== Calpain-like cysteine peptidase, putative (Tc00.1047053506983.39), Trypanosoma cruzi [Q4CYU3] ==

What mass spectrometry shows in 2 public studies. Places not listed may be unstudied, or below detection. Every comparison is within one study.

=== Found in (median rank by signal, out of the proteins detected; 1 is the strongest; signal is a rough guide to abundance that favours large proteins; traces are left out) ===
• trypomastigotes — #23 of 3400 (1 study)
• cultured cells — #18 of 1900 (1 study)
• epimastigotes — #37 of 7500 (1 study)
• cultured cells — #21 of 1900 (1 study)
• amastigotes — #62 of 4700 (1 study)